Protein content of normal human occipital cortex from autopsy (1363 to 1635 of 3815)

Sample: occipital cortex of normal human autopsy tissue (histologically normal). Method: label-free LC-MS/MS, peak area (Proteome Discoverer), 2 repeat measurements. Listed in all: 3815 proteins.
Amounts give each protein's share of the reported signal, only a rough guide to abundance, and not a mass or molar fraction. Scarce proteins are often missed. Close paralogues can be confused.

{"rank": 1363, "gene name": "NADK2", "abundance (ppm)": 49, "found in": "2/2"}
{"rank": 1364, "gene name": "SLC1A4", "abundance (ppm)": 49, "found in": "2/2"}
{"rank": 1365, "gene name": "UFD1", "abundance (ppm)": 48, "found in": "2/2"}
{"rank": 1366, "gene name": "CHCHD3", "abundance (ppm)": 48, "found in": "2/2"}
{"rank": 1367, "gene name": "NUDC", "abundance (ppm)": 48, "found in": "2/2"}
{"rank": 1368, "gene name": "PSMC1", "abundance (ppm)": 48, "found in": "2/2"}
{"rank": 1369, "gene name": "PARP1", "abundance (ppm)": 48, "found in": "2/2"}
{"rank": 1370, "gene name": "DYNC1LI1", "abundance (ppm)": 48, "found in": "2/2"}
{"rank": 1371, "gene name": "ABLIM1", "abundance (ppm)": 48, "found in": "2/2"}
{"rank": 1372, "gene name": "PPP2R2D", "abundance (ppm)": 48, "found in": "2/2"}
{"rank": 1373, "gene name": "ARFIP1", "abundance (ppm)": 48, "found in": "1/2"}
{"rank": 1374, "gene name": "CAST", "abundance (ppm)": 48, "found in": "2/2"}
{"rank": 1375, "gene name": "PDCD5", "abundance (ppm)": 48, "found in": "2/2"}
{"rank": 1376, "gene name": "COPS7A", "abundance (ppm)": 48, "found in": "2/2"}
{"rank": 1377, "gene name": "SNX2", "abundance (ppm)": 48, "found in": "2/2"}
{"rank": 1378, "gene name": "EPS15L1", "abundance (ppm)": 48, "found in": "2/2"}
{"rank": 1379, "gene name": "CTTN", "abundance (ppm)": 48, "found in": "2/2"}
{"rank": 1380, "gene name": "CASKIN1", "abundance (ppm)": 48, "found in": "2/2"}
{"rank": 1381, "gene name": "DNAJA2", "abundance (ppm)": 48, "found in": "2/2"}
{"rank": 1382, "gene name": "SMAP1", "abundance (ppm)": 48, "found in": "2/2"}
{"rank": 1383, "gene name": "RPS4X", "abundance (ppm)": 48, "found in": "2/2"}
{"rank": 1384, "gene name": "PLPBP", "abundance (ppm)": 48, "found in": "2/2"}
{"rank": 1385, "gene name": "RYR2", "abundance (ppm)": 47, "found in": "2/2"}
{"rank": 1386, "gene name": "SRSF7", "abundance (ppm)": 47, "found in": "2/2"}
{"rank": 1387, "gene name": "TIMM50", "abundance (ppm)": 47, "found in": "2/2"}
{"rank": 1388, "gene name": "HOMER1", "abundance (ppm)": 47, "found in": "2/2"}
{"rank": 1389, "gene name": "SEC14L2", "abundance (ppm)": 47, "found in": "1/2"}
{"rank": 1390, "gene name": "RALY", "abundance (ppm)": 47, "found in": "2/2"}
{"rank": 1391, "gene name": "SIRPG", "abundance (ppm)": 47, "found in": "2/2"}
{"rank": 1392, "gene name": "FABP3", "abundance (ppm)": 47, "found in": "2/2"}
{"rank": 1393, "gene name": "PA2G4", "abundance (ppm)": 47, "found in": "2/2"}
{"rank": 1394, "gene name": "RPS19", "abundance (ppm)": 47, "found in": "2/2"}
{"rank": 1395, "gene name": "PEPD", "abundance (ppm)": 46, "found in": "2/2"}
{"rank": 1396, "gene name": "NIF3L1", "abundance (ppm)": 46, "found in": "2/2"}
{"rank": 1397, "gene name": "LRRC47", "abundance (ppm)": 46, "found in": "2/2"}
{"rank": 1398, "gene name": "TFAM", "abundance (ppm)": 46, "found in": "2/2"}
{"rank": 1399, "gene name": "TARDBP", "abundance (ppm)": 46, "found in": "2/2"}
{"rank": 1400, "gene name": "SCG2", "abundance (ppm)": 46, "found in": "2/2"}
{"rank": 1401, "gene name": "PSMD3", "abundance (ppm)": 46, "found in": "2/2"}
{"rank": 1402, "gene name": "CMAS", "abundance (ppm)": 46, "found in": "2/2"}
{"rank": 1403, "gene name": "LGALS3BP", "abundance (ppm)": 46, "found in": "2/2"}
{"rank": 1404, "gene name": "SLC25A19", "abundance (ppm)": 46, "found in": "1/2"}
{"rank": 1405, "gene name": "CAMK1D", "abundance (ppm)": 46, "found in": "2/2"}
{"rank": 1406, "gene name": "RAPGEF2", "abundance (ppm)": 46, "found in": "2/2"}
{"rank": 1407, "gene name": "PLEKHB1", "abundance (ppm)": 46, "found in": "2/2"}
{"rank": 1408, "gene name": "TLN1", "abundance (ppm)": 46, "found in": "2/2"}
{"rank": 1409, "gene name": "PTPRD", "abundance (ppm)": 46, "found in": "2/2"}
{"rank": 1410, "gene name": "KRT1", "abundance (ppm)": 46, "found in": "2/2"}
{"rank": 1411, "gene name": "USO1", "abundance (ppm)": 46, "found in": "2/2"}
{"rank": 1412, "gene name": "VAT1L", "abundance (ppm)": 46, "found in": "2/2"}
{"rank": 1413, "gene name": "DCXR", "abundance (ppm)": 46, "found in": "2/2"}
{"rank": 1414, "gene name": "LYN", "abundance (ppm)": 46, "found in": "2/2"}
{"rank": 1415, "gene name": "HCK", "abundance (ppm)": 46, "found in": "2/2"}
{"rank": 1416, "gene name": "UBQLN1", "abundance (ppm)": 46, "found in": "2/2"}
{"rank": 1417, "gene name": "NIT2", "abundance (ppm)": 45, "found in": "2/2"}
{"rank": 1418, "gene name": "ILVBL", "abundance (ppm)": 45, "found in": "2/2"}
{"rank": 1419, "gene name": "NCKIPSD", "abundance (ppm)": 45, "found in": "2/2"}
{"rank": 1420, "gene name": "MCU", "abundance (ppm)": 45, "found in": "2/2"}
{"rank": 1421, "gene name": "RPL3", "abundance (ppm)": 45, "found in": "2/2"}
{"rank": 1422, "gene name": "CLIP2", "abundance (ppm)": 45, "found in": "2/2"}
{"rank": 1423, "gene name": "CTNNA1", "abundance (ppm)": 45, "found in": "2/2"}
{"rank": 1424, "gene name": "SNRPD3", "abundance (ppm)": 45, "found in": "2/2"}
{"rank": 1425, "gene name": "ARPC3", "abundance (ppm)": 45, "found in": "2/2"}
{"rank": 1426, "gene name": "TOM1", "abundance (ppm)": 45, "found in": "2/2"}
{"rank": 1427, "gene name": "ANLN", "abundance (ppm)": 45, "found in": "2/2"}
{"rank": 1428, "gene name": "SLC8A1", "abundance (ppm)": 45, "found in": "2/2"}
{"rank": 1429, "gene name": "PRKDC", "abundance (ppm)": 45, "found in": "2/2"}
{"rank": 1430, "gene name": "ARHGEF7", "abundance (ppm)": 45, "found in": "2/2"}
{"rank": 1431, "gene name": "HNRNPA0", "abundance (ppm)": 45, "found in": "2/2"}
{"rank": 1432, "gene name": "PZP", "abundance (ppm)": 45, "found in": "2/2"}
{"rank": 1433, "gene name": "PSME3", "abundance (ppm)": 44, "found in": "2/2"}
{"rank": 1434, "gene name": "PLXNA4", "abundance (ppm)": 44, "found in": "2/2"}
{"rank": 1435, "gene name": "PLXNA1", "abundance (ppm)": 44, "found in": "2/2"}
{"rank": 1436, "gene name": "PSMC6", "abundance (ppm)": 44, "found in": "2/2"}
{"rank": 1437, "gene name": "GNG4", "abundance (ppm)": 44, "found in": "2/2"}
{"rank": 1438, "gene name": "SRC", "abundance (ppm)": 44, "found in": "2/2"}
{"rank": 1439, "gene name": "RPL15", "abundance (ppm)": 44, "found in": "2/2"}
{"rank": 1440, "gene name": "DKK3", "abundance (ppm)": 44, "found in": "2/2"}
{"rank": 1441, "gene name": "PSMB4", "abundance (ppm)": 44, "found in": "2/2"}
{"rank": 1442, "gene name": "NQO1", "abundance (ppm)": 44, "found in": "2/2"}
{"rank": 1443, "gene name": "TTC7B", "abundance (ppm)": 43, "found in": "2/2"}
{"rank": 1444, "gene name": "CUTA", "abundance (ppm)": 43, "found in": "2/2"}
{"rank": 1445, "gene name": "MYDGF", "abundance (ppm)": 43, "found in": "2/2"}
{"rank": 1446, "gene name": "HEBP1", "abundance (ppm)": 43, "found in": "2/2"}
{"rank": 1447, "gene name": "MGST1", "abundance (ppm)": 43, "found in": "2/2"}
{"rank": 1448, "gene name": "IQSEC2", "abundance (ppm)": 43, "found in": "2/2"}
{"rank": 1449, "gene name": "AP1G2", "abundance (ppm)": 43, "found in": "1/2"}
{"rank": 1450, "gene name": "SRSF1", "abundance (ppm)": 43, "found in": "2/2"}
{"rank": 1451, "gene name": "FAM98B", "abundance (ppm)": 43, "found in": "2/2"}
{"rank": 1452, "gene name": "CYTH1", "abundance (ppm)": 43, "found in": "2/2"}
{"rank": 1453, "gene name": "ACADSB", "abundance (ppm)": 43, "found in": "2/2"}
{"rank": 1454, "gene name": "NTRK3", "abundance (ppm)": 43, "found in": "2/2"}
{"rank": 1455, "gene name": "SHANK3", "abundance (ppm)": 43, "found in": "2/2"}
{"rank": 1456, "gene name": "CUL3", "abundance (ppm)": 43, "found in": "2/2"}
{"rank": 1457, "gene name": "GYG1", "abundance (ppm)": 43, "found in": "1/2"}
{"rank": 1458, "gene name": "LSM3", "abundance (ppm)": 43, "found in": "2/2"}
{"rank": 1459, "gene name": "NPM1", "abundance (ppm)": 43, "found in": "2/2"}
{"rank": 1460, "gene name": "ANKFY1", "abundance (ppm)": 42, "found in": "2/2"}
{"rank": 1461, "gene name": "MCCC1", "abundance (ppm)": 42, "found in": "2/2"}
{"rank": 1462, "gene name": "TERF2IP", "abundance (ppm)": 42, "found in": "2/2"}
{"rank": 1463, "gene name": "PRKAR1A", "abundance (ppm)": 42, "found in": "2/2"}
{"rank": 1464, "gene name": "PRKRA", "abundance (ppm)": 42, "found in": "2/2"}
{"rank": 1465, "gene name": "MTCL3", "abundance (ppm)": 42, "found in": "2/2"}
{"rank": 1466, "gene name": "MACROD1", "abundance (ppm)": 42, "found in": "2/2"}
{"rank": 1467, "gene name": "SLC24A2", "abundance (ppm)": 42, "found in": "2/2"}
{"rank": 1468, "gene name": "BGN", "abundance (ppm)": 42, "found in": "2/2"}
{"rank": 1469, "gene name": "TNPO2", "abundance (ppm)": 42, "found in": "2/2"}
{"rank": 1470, "gene name": "SNX1", "abundance (ppm)": 42, "found in": "2/2"}
{"rank": 1471, "gene name": "DNA2", "abundance (ppm)": 42, "found in": "1/2"}
{"rank": 1472, "gene name": "HGS", "abundance (ppm)": 42, "found in": "2/2"}
{"rank": 1473, "gene name": "STK39", "abundance (ppm)": 42, "found in": "2/2"}
{"rank": 1474, "gene name": "MRPL12", "abundance (ppm)": 42, "found in": "2/2"}
{"rank": 1475, "gene name": "PFDN5", "abundance (ppm)": 42, "found in": "2/2"}
{"rank": 1476, "gene name": "ACOT1", "abundance (ppm)": 42, "found in": "2/2"}
{"rank": 1477, "gene name": "SNX12", "abundance (ppm)": 41, "found in": "2/2"}
{"rank": 1478, "gene name": "GRIA3", "abundance (ppm)": 41, "found in": "2/2"}
{"rank": 1479, "gene name": "RPL36AL", "abundance (ppm)": 41, "found in": "2/2"}
{"rank": 1480, "gene name": "BABAM2", "abundance (ppm)": 41, "found in": "2/2"}
{"rank": 1481, "gene name": "TNC", "abundance (ppm)": 41, "found in": "2/2"}
{"rank": 1482, "gene name": "PRNP", "abundance (ppm)": 41, "found in": "2/2"}
{"rank": 1483, "gene name": "HAS1", "abundance (ppm)": 41, "found in": "1/2"}
{"rank": 1484, "gene name": "ITPA", "abundance (ppm)": 41, "found in": "2/2"}
{"rank": 1485, "gene name": "NCKAP1", "abundance (ppm)": 41, "found in": "2/2"}
{"rank": 1486, "gene name": "EIF6", "abundance (ppm)": 41, "found in": "2/2"}
{"rank": 1487, "gene name": "ANP32B", "abundance (ppm)": 41, "found in": "2/2"}
{"rank": 1488, "gene name": "SCN2A", "abundance (ppm)": 41, "found in": "2/2"}
{"rank": 1489, "gene name": "ROCK2", "abundance (ppm)": 41, "found in": "2/2"}
{"rank": 1490, "gene name": "RPS13", "abundance (ppm)": 41, "found in": "2/2"}
{"rank": 1491, "gene name": "HINT2", "abundance (ppm)": 41, "found in": "2/2"}
{"rank": 1492, "gene name": "RPS6", "abundance (ppm)": 41, "found in": "2/2"}
{"rank": 1493, "gene name": "NCS1", "abundance (ppm)": 41, "found in": "2/2"}
{"rank": 1494, "gene name": "SGTB", "abundance (ppm)": 41, "found in": "2/2"}
{"rank": 1495, "gene name": "B3GLCT", "abundance (ppm)": 41, "found in": "2/2"}
{"rank": 1496, "gene name": "ELOC", "abundance (ppm)": 40, "found in": "2/2"}
{"rank": 1497, "gene name": "PSMC2", "abundance (ppm)": 40, "found in": "2/2"}
{"rank": 1498, "gene name": "RPS16", "abundance (ppm)": 40, "found in": "2/2"}
{"rank": 1499, "gene name": "RPL27", "abundance (ppm)": 40, "found in": "2/2"}
{"rank": 1500, "gene name": "BMP2K", "abundance (ppm)": 40, "found in": "2/2"}
{"rank": 1501, "gene name": "HEBP2", "abundance (ppm)": 40, "found in": "2/2"}
{"rank": 1502, "gene name": "YARS1", "abundance (ppm)": 40, "found in": "2/2"}
{"rank": 1503, "gene name": "GNS", "abundance (ppm)": 40, "found in": "2/2"}
{"rank": 1504, "gene name": "PSMC3", "abundance (ppm)": 40, "found in": "2/2"}
{"rank": 1505, "gene name": "BCKDHB", "abundance (ppm)": 40, "found in": "2/2"}
{"rank": 1506, "gene name": "XPO1", "abundance (ppm)": 40, "found in": "2/2"}
{"rank": 1507, "gene name": "G6PD", "abundance (ppm)": 40, "found in": "2/2"}
{"rank": 1508, "gene name": "NAGK", "abundance (ppm)": 40, "found in": "2/2"}
{"rank": 1509, "gene name": "SUGT1", "abundance (ppm)": 40, "found in": "2/2"}
{"rank": 1510, "gene name": "NQO2", "abundance (ppm)": 40, "found in": "2/2"}
{"rank": 1511, "gene name": "VPS45", "abundance (ppm)": 40, "found in": "2/2"}
{"rank": 1512, "gene name": "ME2", "abundance (ppm)": 40, "found in": "2/2"}
{"rank": 1513, "gene name": "PPME1", "abundance (ppm)": 39, "found in": "2/2"}
{"rank": 1514, "gene name": "NDRG3", "abundance (ppm)": 39, "found in": "2/2"}
{"rank": 1515, "gene name": "EPHA4", "abundance (ppm)": 39, "found in": "2/2"}
{"rank": 1516, "gene name": "GABRA1", "abundance (ppm)": 39, "found in": "2/2"}
{"rank": 1517, "gene name": "TBC1D4", "abundance (ppm)": 39, "found in": "2/2"}
{"rank": 1518, "gene name": "RPL13", "abundance (ppm)": 39, "found in": "2/2"}
{"rank": 1519, "gene name": "RPL24", "abundance (ppm)": 39, "found in": "1/2"}
{"rank": 1520, "gene name": "MT-ATP8", "abundance (ppm)": 39, "found in": "1/2"}
{"rank": 1521, "gene name": "AMPD2", "abundance (ppm)": 39, "found in": "2/2"}
{"rank": 1522, "gene name": "PFAS", "abundance (ppm)": 39, "found in": "2/2"}
{"rank": 1523, "gene name": "ARFGAP1", "abundance (ppm)": 39, "found in": "2/2"}
{"rank": 1524, "gene name": "BLVRB", "abundance (ppm)": 39, "found in": "2/2"}
{"rank": 1525, "gene name": "SAR1A", "abundance (ppm)": 39, "found in": "2/2"}
{"rank": 1526, "gene name": "COPB2", "abundance (ppm)": 39, "found in": "2/2"}
{"rank": 1527, "gene name": "ME3", "abundance (ppm)": 39, "found in": "2/2"}
{"rank": 1528, "gene name": "HDAC1", "abundance (ppm)": 39, "found in": "2/2"}
{"rank": 1529, "gene name": "PSMC5", "abundance (ppm)": 39, "found in": "2/2"}
{"rank": 1530, "gene name": "ARFGEF2", "abundance (ppm)": 39, "found in": "2/2"}
{"rank": 1531, "gene name": "SVIP", "abundance (ppm)": 39, "found in": "2/2"}
{"rank": 1532, "gene name": "NDUFAB1", "abundance (ppm)": 39, "found in": "2/2"}
{"rank": 1533, "gene name": "ATP1B3", "abundance (ppm)": 39, "found in": "2/2"}
{"rank": 1534, "gene name": "SNX9", "abundance (ppm)": 39, "found in": "2/2"}
{"rank": 1535, "gene name": "CNN2", "abundance (ppm)": 39, "found in": "2/2"}
{"rank": 1536, "gene name": "RBMXL2", "abundance (ppm)": 38, "found in": "2/2"}
{"rank": 1537, "gene name": "PEX11B", "abundance (ppm)": 38, "found in": "2/2"}
{"rank": 1538, "gene name": "RPS6KA2", "abundance (ppm)": 38, "found in": "2/2"}
{"rank": 1539, "gene name": "GAD1", "abundance (ppm)": 38, "found in": "2/2"}
{"rank": 1540, "gene name": "PFDN6", "abundance (ppm)": 38, "found in": "2/2"}
{"rank": 1541, "gene name": "RPL31", "abundance (ppm)": 38, "found in": "1/2"}
{"rank": 1542, "gene name": "LYRM4", "abundance (ppm)": 38, "found in": "2/2"}
{"rank": 1543, "gene name": "CAPG", "abundance (ppm)": 38, "found in": "2/2"}
{"rank": 1544, "gene name": "COASY", "abundance (ppm)": 38, "found in": "2/2"}
{"rank": 1545, "gene name": "SACM1L", "abundance (ppm)": 38, "found in": "2/2"}
{"rank": 1546, "gene name": "MLC1", "abundance (ppm)": 38, "found in": "2/2"}
{"rank": 1547, "gene name": "PALS2", "abundance (ppm)": 38, "found in": "2/2"}
{"rank": 1548, "gene name": "COQ3", "abundance (ppm)": 38, "found in": "2/2"}
{"rank": 1549, "gene name": "AK5", "abundance (ppm)": 38, "found in": "2/2"}
{"rank": 1550, "gene name": "AGT", "abundance (ppm)": 38, "found in": "2/2"}
{"rank": 1551, "gene name": "HNRNPUL2", "abundance (ppm)": 38, "found in": "2/2"}
{"rank": 1552, "gene name": "SLC2A3", "abundance (ppm)": 38, "found in": "2/2"}
{"rank": 1553, "gene name": "NAXD", "abundance (ppm)": 38, "found in": "2/2"}
{"rank": 1554, "gene name": "EEA1", "abundance (ppm)": 38, "found in": "2/2"}
{"rank": 1555, "gene name": "GSS", "abundance (ppm)": 38, "found in": "2/2"}
{"rank": 1556, "gene name": "PBXIP1", "abundance (ppm)": 38, "found in": "2/2"}
{"rank": 1557, "gene name": "CUL5", "abundance (ppm)": 37, "found in": "2/2"}
{"rank": 1558, "gene name": "RELCH", "abundance (ppm)": 37, "found in": "2/2"}
{"rank": 1559, "gene name": "DNAJB4", "abundance (ppm)": 37, "found in": "2/2"}
{"rank": 1560, "gene name": "PPP1R9B", "abundance (ppm)": 37, "found in": "2/2"}
{"rank": 1561, "gene name": "FGF12", "abundance (ppm)": 37, "found in": "1/2"}
{"rank": 1562, "gene name": "TMED7", "abundance (ppm)": 37, "found in": "2/2"}
{"rank": 1563, "gene name": "FAHD2A", "abundance (ppm)": 37, "found in": "2/2"}
{"rank": 1564, "gene name": "CA1", "abundance (ppm)": 37, "found in": "2/2"}
{"rank": 1565, "gene name": "CLSTN1", "abundance (ppm)": 37, "found in": "2/2"}
{"rank": 1566, "gene name": "KCTD16", "abundance (ppm)": 37, "found in": "2/2"}
{"rank": 1567, "gene name": "FAU", "abundance (ppm)": 37, "found in": "1/2"}
{"rank": 1568, "gene name": "ITPR1", "abundance (ppm)": 37, "found in": "2/2"}
{"rank": 1569, "gene name": "LLGL1", "abundance (ppm)": 37, "found in": "2/2"}
{"rank": 1570, "gene name": "PDE1B", "abundance (ppm)": 37, "found in": "2/2"}
{"rank": 1571, "gene name": "GCLC", "abundance (ppm)": 37, "found in": "2/2"}
{"rank": 1572, "gene name": "KYAT1", "abundance (ppm)": 37, "found in": "2/2"}
{"rank": 1573, "gene name": "DCTN4", "abundance (ppm)": 37, "found in": "2/2"}
{"rank": 1574, "gene name": "HUWE1", "abundance (ppm)": 37, "found in": "2/2"}
{"rank": 1575, "gene name": "DIP2A", "abundance (ppm)": 37, "found in": "2/2"}
{"rank": 1576, "gene name": "FAM171A2", "abundance (ppm)": 37, "found in": "2/2"}
{"rank": 1577, "gene name": "ARMT1", "abundance (ppm)": 36, "found in": "2/2"}
{"rank": 1578, "gene name": "MTARC2", "abundance (ppm)": 36, "found in": "2/2"}
{"rank": 1579, "gene name": "CHCHD6", "abundance (ppm)": 36, "found in": "2/2"}
{"rank": 1580, "gene name": "BAG6", "abundance (ppm)": 36, "found in": "2/2"}
{"rank": 1581, "gene name": "CMBL", "abundance (ppm)": 36, "found in": "2/2"}
{"rank": 1582, "gene name": "COX20", "abundance (ppm)": 36, "found in": "1/2"}
{"rank": 1583, "gene name": "APPL1", "abundance (ppm)": 36, "found in": "2/2"}
{"rank": 1584, "gene name": "ANKRD29", "abundance (ppm)": 36, "found in": "2/2"}
{"rank": 1585, "gene name": "GCLM", "abundance (ppm)": 36, "found in": "2/2"}
{"rank": 1586, "gene name": "PTGR3", "abundance (ppm)": 36, "found in": "2/2"}
{"rank": 1587, "gene name": "CD200", "abundance (ppm)": 36, "found in": "2/2"}
{"rank": 1588, "gene name": "DIP2B", "abundance (ppm)": 36, "found in": "2/2"}
{"rank": 1589, "gene name": "COA6", "abundance (ppm)": 36, "found in": "2/2"}
{"rank": 1590, "gene name": "KIF21A", "abundance (ppm)": 36, "found in": "2/2"}
{"rank": 1591, "gene name": "SIPA1L2", "abundance (ppm)": 36, "found in": "1/2"}
{"rank": 1592, "gene name": "WDR7", "abundance (ppm)": 36, "found in": "2/2"}
{"rank": 1593, "gene name": "BROX", "abundance (ppm)": 36, "found in": "2/2"}
{"rank": 1594, "gene name": "CDK17", "abundance (ppm)": 36, "found in": "2/2"}
{"rank": 1595, "gene name": "DTNB", "abundance (ppm)": 36, "found in": "2/2"}
{"rank": 1596, "gene name": "DDX3Y", "abundance (ppm)": 36, "found in": "2/2"}
{"rank": 1597, "gene name": "PPP2R2C", "abundance (ppm)": 36, "found in": "2/2"}
{"rank": 1598, "gene name": "DNPH1", "abundance (ppm)": 36, "found in": "2/2"}
{"rank": 1599, "gene name": "RPE", "abundance (ppm)": 36, "found in": "2/2"}
{"rank": 1600, "gene name": "SCN2B", "abundance (ppm)": 36, "found in": "1/2"}
{"rank": 1601, "gene name": "NECAP1", "abundance (ppm)": 36, "found in": "2/2"}
{"rank": 1602, "gene name": "PGBD5", "abundance (ppm)": 36, "found in": "2/2"}
{"rank": 1603, "gene name": "MCCC2", "abundance (ppm)": 36, "found in": "2/2"}
{"rank": 1604, "gene name": "PDE2A", "abundance (ppm)": 36, "found in": "2/2"}
{"rank": 1605, "gene name": "NAMPT", "abundance (ppm)": 35, "found in": "2/2"}
{"rank": 1606, "gene name": "NDUFB3", "abundance (ppm)": 35, "found in": "2/2"}
{"rank": 1607, "gene name": "RPL19", "abundance (ppm)": 35, "found in": "2/2"}
{"rank": 1608, "gene name": "USP7", "abundance (ppm)": 35, "found in": "2/2"}
{"rank": 1609, "gene name": "GNL1", "abundance (ppm)": 35, "found in": "2/2"}
{"rank": 1610, "gene name": "RPS15A", "abundance (ppm)": 35, "found in": "2/2"}
{"rank": 1611, "gene name": "FIBP", "abundance (ppm)": 35, "found in": "2/2"}
{"rank": 1612, "gene name": "TPRG1L", "abundance (ppm)": 35, "found in": "2/2"}
{"rank": 1613, "gene name": "ZYX", "abundance (ppm)": 35, "found in": "2/2"}
{"rank": 1614, "gene name": "ROGDI", "abundance (ppm)": 35, "found in": "2/2"}
{"rank": 1615, "gene name": "NDRG1", "abundance (ppm)": 35, "found in": "2/2"}
{"rank": 1616, "gene name": "MARCKSL1", "abundance (ppm)": 35, "found in": "2/2"}
{"rank": 1617, "gene name": "ISCU", "abundance (ppm)": 35, "found in": "2/2"}
{"rank": 1618, "gene name": "IGSF21", "abundance (ppm)": 35, "found in": "2/2"}
{"rank": 1619, "gene name": "KIF7", "abundance (ppm)": 35, "found in": "2/2"}
{"rank": 1620, "gene name": "KIF21B", "abundance (ppm)": 35, "found in": "2/2"}
{"rank": 1621, "gene name": "KIF27", "abundance (ppm)": 35, "found in": "2/2"}
{"rank": 1622, "gene name": "PPFIA3", "abundance (ppm)": 35, "found in": "2/2"}
{"rank": 1623, "gene name": "TCEAL3", "abundance (ppm)": 35, "found in": "2/2"}
{"rank": 1624, "gene name": "ANKMY2", "abundance (ppm)": 35, "found in": "2/2"}
{"rank": 1625, "gene name": "RALYL", "abundance (ppm)": 35, "found in": "2/2"}
{"rank": 1626, "gene name": "PTPRF", "abundance (ppm)": 35, "found in": "2/2"}
{"rank": 1627, "gene name": "GRIA4", "abundance (ppm)": 34, "found in": "1/2"}
{"rank": 1628, "gene name": "USP14", "abundance (ppm)": 34, "found in": "2/2"}
{"rank": 1629, "gene name": "TMEM65", "abundance (ppm)": 34, "found in": "1/2"}
{"rank": 1630, "gene name": "PTPN23", "abundance (ppm)": 34, "found in": "2/2"}
{"rank": 1631, "gene name": "PLD3", "abundance (ppm)": 34, "found in": "2/2"}
{"rank": 1632, "gene name": "CLGN", "abundance (ppm)": 34, "found in": "2/2"}
{"rank": 1633, "gene name": "CPLX1", "abundance (ppm)": 34, "found in": "2/2"}
{"rank": 1634, "gene name": "TOMM22", "abundance (ppm)": 34, "found in": "2/2"}
{"rank": 1635, "gene name": "ARHGDIB", "abundance (ppm)": 34, "found in": "2/2"}